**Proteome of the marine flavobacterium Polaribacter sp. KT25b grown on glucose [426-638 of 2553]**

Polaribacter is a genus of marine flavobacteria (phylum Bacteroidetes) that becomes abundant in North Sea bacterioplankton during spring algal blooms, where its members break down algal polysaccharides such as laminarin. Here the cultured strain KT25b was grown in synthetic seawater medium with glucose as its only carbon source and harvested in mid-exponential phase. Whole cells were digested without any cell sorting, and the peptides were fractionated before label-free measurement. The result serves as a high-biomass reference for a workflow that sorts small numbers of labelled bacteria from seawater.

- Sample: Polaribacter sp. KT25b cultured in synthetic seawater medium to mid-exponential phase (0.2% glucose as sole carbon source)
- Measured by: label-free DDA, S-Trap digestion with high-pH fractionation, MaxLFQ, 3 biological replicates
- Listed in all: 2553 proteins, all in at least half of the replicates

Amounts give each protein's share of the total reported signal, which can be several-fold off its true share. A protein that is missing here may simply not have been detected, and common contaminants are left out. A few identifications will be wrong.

rank	gene	protein	abundance (ppm)
426	hisH	Imidazole glycerol phosphate synthase subunit HisH	400
427	ndk	Nucleoside diphosphate kinase	400
428	SAMN05216503_0622	TonB dependent receptor	390
429	rplR	50S ribosomal protein L18	390
430	SAMN05216503_0804	Phosphatidylserine decarboxylase	390
431	SAMN05216503_2477	LysM domain-containing protein	390
432	SAMN05216503_0855	ABC-2 type transport system permease protein	390
433	SAMN05216503_0300	Rod shape-determining protein MreB	390
434	SAMN05216503_2471	Uridine kinase	390
435	accA	Acetyl-coenzyme A carboxylase carboxyl transferase subunit alpha	390
436	SAMN05216503_1057	Small GTP-binding protein domain-containing protein	390
437	SAMN05216503_2191	Uncharacterized protein	380
438	dapB	4-hydroxy-tetrahydrodipicolinate reductase	380
439	purD	Phosphoribosylamine--glycine ligase	380
440	SAMN05216503_0864	Thioredoxin-like	380
441	SAMN05216503_1095	Long-chain acyl-CoA synthetase	380
442	SAMN05216503_1362	Imidazolonepropionase	380
443	clpP	ATP-dependent Clp protease proteolytic subunit	370
444	SAMN05216503_0445	Metallo-peptidase family M12B Reprolysin-like	370
445	SAMN05216503_2748	Allosteric NADP-dependent malic enzyme	370
446	nqrA	Na(+)-translocating NADH-quinone reductase subunit A	370
447	asd	Aspartate-semialdehyde dehydrogenase	370
448	SAMN05216503_2964	Por secretion system C-terminal sorting domain-containing protein	370
449	SAMN05216503_0440	3-oxoacyl-[acyl-carrier protein] reductase	370
450	nqrC	Na(+)-translocating NADH-quinone reductase subunit C	370
451	SAMN05216503_2638	Diphosphomevalonate decarboxylase	370
452	SAMN05216503_1301	Bacillithiol biosynthesis deacetylase BshB1	370
453	SAMN05216503_2190	TonB-dependent Receptor Plug Domain	370
454	alaS	Alanine--tRNA ligase	370
455	SAMN05216503_0623	Tetratricopeptide repeat-containing protein	370
456	SAMN05216503_0850	Pyrimidine operon attenuation protein / uracil phosphoribosyltransferase	370
457	SAMN05216503_0945	ATP-binding cassette protein, ChvD family	370
458	SAMN05216503_1102	Por secretion system C-terminal sorting domain-containing protein	360
459	SAMN05216503_0867	Exopolyphosphatase / guanosine-5'-triphosphate,3'-diphosphate pyrophosphatase	360
460	pheS	Phenylalanine--tRNA ligase alpha subunit	360
461	dnaJ	Chaperone protein DnaJ	360
462	SAMN05216503_0931	Putative redox protein	360
463	SAMN05216503_1590	Aminopeptidase N	360
464	SAMN05216503_2314	Uncharacterized protein	360
465	katG	Catalase-peroxidase	360
466	SAMN05216503_0854	HlyD family secretion protein	360
467	SAMN05216503_0391	Prephenate dehydratase	360
468	SAMN05216503_2073	Putative auto-transporter adhesin, head GIN domain	350
469	SAMN05216503_1244	DUF853 domain-containing protein	350
470	SAMN05216503_0634	3-deoxy-8-phosphooctulonate synthase	350
471	SAMN05216503_0375	5-methyltetrahydrofolate--homocysteine methyltransferase	350
472	SAMN05216503_3387	Fe-S cluster assembly ATP-binding protein	350
473	rpsO	30S ribosomal protein S15	350
474	SAMN05216503_0612	Indole-3-glycerol-phosphate synthase	350
475	SAMN05216503_1838	Uncharacterized protein	350
476	rbfA	Ribosome-binding factor A	350
477	SAMN05216503_0358	Aspartokinase	350
478	SAMN05216503_1024	Uncharacterized protein	350
479	SAMN05216503_3229	Outer membrane protein TolC	350
480	aroA	3-phosphoshikimate 1-carboxyvinyltransferase	350
481	SAMN05216503_2620	Two component transcriptional regulator, LuxR family	350
482	gltX	Glutamate--tRNA ligase	340
483	ftsH	ATP-dependent zinc metalloprotease FtsH	340
484	SAMN05216503_3033	Thiol-disulfide isomerase or thioredoxin	340
485	hemE	Uroporphyrinogen decarboxylase	340
486	SAMN05216503_1436	Uncharacterized conserved protein, circularly permuted ATPgrasp superfamily	340
487	SAMN05216503_0555	Alginate lyase	340
488	SAMN05216503_2839	Uncharacterized protein	340
489	SAMN05216503_3050	Uncharacterized protein	340
490	SAMN05216503_1167	DinB superfamily protein	340
491	nqrB	Na(+)-translocating NADH-quinone reductase subunit B	340
492	SAMN05216503_2774	Outer membrane protein beta-barrel domain-containing protein	340
493	SAMN05216503_0608	Anthranilate synthase component 2	340
494	cysS	Cysteine--tRNA ligase	330
495	folE	GTP cyclohydrolase 1	330
496	SAMN05216503_2564	AIR synthase	330
497	SAMN05216503_2063	Uncharacterized protein	330
498	SAMN05216503_2223	AAA domain-containing protein	330
499	SAMN05216503_2878	Uncharacterized protein	330
500	ribB	3,4-dihydroxy-2-butanone 4-phosphate synthase	330
501	SAMN05216503_0361	Transcriptional regulator, BadM/Rrf2 family	330
502	lepA	Elongation factor 4	330
503	rlmN	Probable dual-specificity RNA methyltransferase RlmN	330
504	SAMN05216503_2225	DNA-sulfur modification-associated	330
505	SAMN05216503_1289	Starvation-inducible DNA-binding protein	330
506	SAMN05216503_2978	Cell fate regulator YaaT, PSP1 superfamily (Controls sporulation, competence, biofilm development)	330
507	SAMN05216503_3062	Quinol:cytochrome c oxidoreductase iron-sulfur protein	330
508	proS	Proline--tRNA ligase	320
509	SAMN05216503_3486	Iron complex outermembrane recepter protein	320
510	SAMN05216503_2744	Integral membrane protein	320
511	SAMN05216503_1954	Branched-chain amino acid aminotransferase	320
512	SAMN05216503_0392	Aminotransferase	320
513	SAMN05216503_2219	Mannose-6-phosphate isomerase	320
514	SAMN05216503_1226	Peroxiredoxin	320
515	SAMN05216503_2775	Zinc protease	320
516	SAMN05216503_3388	Glyoxylase, beta-lactamase superfamily II	320
517	SAMN05216503_0380	Methylenetetrahydrofolate reductase	320
518	carA	Carbamoyl-phosphate synthase small chain	320
519	SAMN05216503_1272	Transglycosylase SLT domain-containing protein	320
520	SAMN05216503_3115	Putative bacilliredoxin, YphP/YqiW family	310
521	SAMN05216503_3076	Ribonuclease G	310
522	SAMN05216503_1053	Uncharacterized protein	310
523	SAMN05216503_0852	Transcriptional regulator, TetR family	310
524	SAMN05216503_2372	Acetyl-CoA acyltransferase	310
525	SAMN05216503_0135	3-isopropylmalate dehydrogenase	310
526	SAMN05216503_0036	Arylsulfatase A	310
527	SAMN05216503_2841	Beta-barrel assembly machine subunit BamA	310
528	SAMN05216503_1295	Uncharacterized conserved protein, DUF2147 family	310
529	SAMN05216503_1729	Pyridoxal phosphate homeostasis protein	300
530	SAMN05216503_1081	NusB antitermination factor	300
531	SAMN05216503_0570	Branched-chain-amino-acid aminotransferase	300
532	SAMN05216503_0388	Galactokinase	300
533	SAMN05216503_0502	FAD dependent oxidoreductase	300
534	SAMN05216503_1330	Starch-binding associating with outer membrane	300
535	SAMN05216503_2618	Signal transduction histidine kinase	300
536	SAMN05216503_2662	Acyl-CoA thioester hydrolase	300
537	SAMN05216503_1155	Quinolinate phosphoribosyltransferase [decarboxylating]	300
538	SAMN05216503_1872	Cupin domain-containing protein	300
539	SAMN05216503_3316	Uncharacterized protein	300
540	SAMN05216503_2917	Uncharacterized protein	300
541	SAMN05216503_1884	Cytochrome c oxidase cbb3-type subunit 3	300
542	SAMN05216503_0292	Uncharacterized protein	290
543	SAMN05216503_0711	Short-chain dehydrogenase	290
544	hisD	Histidinol dehydrogenase	290
545	SAMN05216503_1285	ATP-dependent RNA helicase DeaD	290
546	prfA	Peptide chain release factor 1	290
547	lpxD	UDP-3-O-acylglucosamine N-acyltransferase	290
548	SAMN05216503_3389	Iron-regulated ABC transporter membrane component SufB	290
549	SAMN05216503_1060	Phospholipase/carboxylesterase	290
550	SAMN05216503_1792	3-oxoacyl-[acyl-carrier-protein] reductase	290
551	SAMN05216503_0402	DUF3857 domain-containing protein	290
552	SAMN05216503_3064	Sporulation related domain-containing protein	290
553	SAMN05216503_3227	Geranylgeranyl diphosphate synthase, type II	290
554	SAMN05216503_2147	Beta-barrel assembly machine subunit BamD	280
555	SAMN05216503_2047	D-citramalate synthase	280
556	SAMN05216503_0414	Deoxyadenosine/deoxycytidine kinase	280
557	SAMN05216503_1071	Cysteine synthase	280
558	SAMN05216503_2078	SSU ribosomal protein S6P modification protein	280
559	SAMN05216503_1444	Acetyl-CoA carboxylase, carboxyltransferase component	280
560	SAMN05216503_0511	Solute:Na+ symporter, SSS family	280
561	SAMN05216503_1243	Sortilin, neurotensin receptor 3	280
562	SAMN05216503_2502	Lipopolysaccharide biosynthesis protein, LPS:glycosyltransferase	280
563	SAMN05216503_2912	Uncharacterized protein	280
564	SAMN05216503_3422	Sortilin, neurotensin receptor 3	280
565	SAMN05216503_0968	Do/DeqQ family serine protease	280
566	SAMN05216503_3231	Multidrug efflux pump subunit AcrB	280
567	SAMN05216503_1448	Acyl-CoA hydrolase	280
568	SAMN05216503_3463	Carbonic anhydrase	280
569	SAMN05216503_0908	TIGR00266 family protein	270
570	SAMN05216503_1245	Uncharacterized protein	270
571	dnaA	Chromosomal replication initiator protein DnaA	270
572	SAMN05216503_2337	Signal peptidase I	270
573	SAMN05216503_1692	DNA topoisomerase (ATP-hydrolyzing)	270
574	SAMN05216503_0635	Peptidase family M28	270
575	SAMN05216503_1044	Phosphomannomutase	270
576	polA	DNA polymerase I	270
577	SAMN05216503_2498	Glycosyltransferase involved in cell wall bisynthesis	270
578	SAMN05216503_2334	Chromosome partitioning protein, ParB family	270
579	leuS	Leucine--tRNA ligase	270
580	SAMN05216503_0239	Type III restriction enzyme	270
581	SAMN05216503_3283	Dihydroorotase	270
582	SAMN05216503_1937	Polyphosphate kinase 2, PA0141 family	270
583	SAMN05216503_2756	Uncharacterized protein	270
584	SAMN05216503_2895	Two-component system, OmpR family, alkaline phosphatase synthesis response regulator PhoP	270
585	SAMN05216503_1709	Transcriptional regulator, HxlR family	260
586	SAMN05216503_0779	Uncharacterized protein	260
587	SAMN05216503_0983	UDP-N-acetylglucosamine diphosphorylase/glucosamine-1-phosphate N-acetyltransferase	260
588	SAMN05216503_1944	MoxR-like ATPase	260
589	SAMN05216503_3433	GLPGLI family protein	260
590	SAMN05216503_2648	Peroxiredoxin	260
591	SAMN05216503_0949	Uncharacterized protein	260
592	SAMN05216503_1035	CinA-like protein	260
593	tpx	Thiol peroxidase	260
594	SAMN05216503_2590	[LSU ribosomal protein L11P]-lysine N-methyltransferase	260
595	SAMN05216503_2766	Cytochrome c oxidase subunit 3	260
596	ddl	D-alanine--D-alanine ligase	260
597	SAMN05216503_2514	D-beta-D-heptose 7-phosphate kinase / D-beta-D-heptose 1-phosphate adenosyltransferase	260
598	SAMN05216503_2329	Uncharacterized protein	260
599	SAMN05216503_1984	TIGR03899 family protein	260
600	rpsQ	30S ribosomal protein S17	250
601	SAMN05216503_1103	Por secretion system C-terminal sorting domain-containing protein	250
602	SAMN05216503_3192	Predicted oxidoreductase	250
603	SAMN05216503_0600	Outer membrane receptor proteins, mostly Fe transport	250
604	SAMN05216503_0302	GAF domain-containing protein	250
605	der		250
606	SAMN05216503_2533	Outer membrane transport energization protein ExbB	250
607	SAMN05216503_1638	Oligopeptidase B	250
608	SAMN05216503_0360	Putative binding domain-containing protein, N-terminal	250
609	SAMN05216503_1891	Purine nucleoside phosphorylase DeoD-type	250
610	SAMN05216503_1712	Uncharacterized protein	250
611	SAMN05216503_1296	3-deoxy-D-manno-octulosonate 8-phosphate phosphatase (KDO 8-P phosphatase)	250
612	SAMN05216503_1348	Copper-containing nitrite reductase	250
613	SAMN05216503_1029	Uncharacterized protein	250
614	purK	N5-carboxyaminoimidazole ribonucleotide synthase	250
615	SAMN05216503_1877	Two component transcriptional regulator, LytTR family	250
616	SAMN05216503_0912	Phosphate acetyltransferase	250
617	SAMN05216503_1926	Iron complex outermembrane recepter protein	250
618	SAMN05216503_2483	Cytidine deaminase	250
619	SAMN05216503_3482	Ca-activated chloride channel family protein	250
620	cmk	Cytidylate kinase	250
621	SAMN05216503_1505	Uncharacterized protein	250
622	panC	Pantothenate synthetase	250
623	SAMN05216503_1796	Acyl-[acyl-carrier-protein]--UDP-N-acetylglucosamine O-acyltransferase	250
624	SAMN05216503_3173	Outer membrane efflux protein	250
625	menB	1,4-dihydroxy-2-naphthoyl-CoA synthase	250
626	SAMN05216503_2821	Uncharacterized protein	250
627	mgsA	Methylglyoxal synthase	240
628	ribH	6,7-dimethyl-8-ribityllumazine synthase	240
629	SAMN05216503_2628	Long-chain fatty acid transport protein	240
630	SAMN05216503_1841	DNA helicase	240
631	rsmH	Ribosomal RNA small subunit methyltransferase H	240
632	SAMN05216503_0844	CoA_binding domain-containing protein	240
633	atpH	ATP synthase subunit delta	240
634	nadK	NAD kinase	240
635	murD	UDP-N-acetylmuramoylalanine--D-glutamate ligase	240
636	SAMN05216503_0705	Type I phosphodiesterase / nucleotide pyrophosphatase	240
637	SAMN05216503_2908	Spore coat polysaccharide biosynthesis protein SpsF	240
638	SAMN05216503_3220	YD repeat-containing protein	240